## LOC100280296 Glucose-6-phosphate 1-epimerase in Zea mays

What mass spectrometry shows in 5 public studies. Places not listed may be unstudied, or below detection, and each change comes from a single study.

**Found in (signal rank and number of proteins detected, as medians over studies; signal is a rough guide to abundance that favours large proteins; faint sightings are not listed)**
- leaf; rank 660 of 1600 (2 studies, 570 to 750)
- root (Zea mays with Herbaspirillum seropedicae); rank 540 of 1000 (1 study)
- root; rank 830 of 2200 (3 studies, 790 to 880)

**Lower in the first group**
- leaves of popcorn maize seedlings of the osmotic-sensitive inbred line 1877-3; PEG osmotic stress vs control in sensitive line: 1.6x (n=3)